**TG 16:0_26:1**

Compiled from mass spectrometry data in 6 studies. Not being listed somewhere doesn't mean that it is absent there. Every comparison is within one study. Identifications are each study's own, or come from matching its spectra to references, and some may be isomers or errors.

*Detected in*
* blood plasma (Homo sapiens)  2 studies
* blood serum (Homo sapiens)  1 study
* MCF-7 cells (Homo sapiens)  1 study
* T-47D cells (Homo sapiens)  1 study
* liver (Mus musculus)  1 study

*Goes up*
* TLR4 ligand (48 h) vs no ligand, both preloaded with acetylated LDL [bone marrow-derived macrophages from male C57BL/6J mice]: quantified only in TLR4 + AcLDL (n=4)
* giredestrant plus palbociclib (7 days) vs DMSO [human MCF-7 breast cancer cells]: 1.8-fold (n=4)

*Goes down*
* chronic 10% CCl4 vs olive oil control [liver of adult male mice]: 1.7-fold (n=6)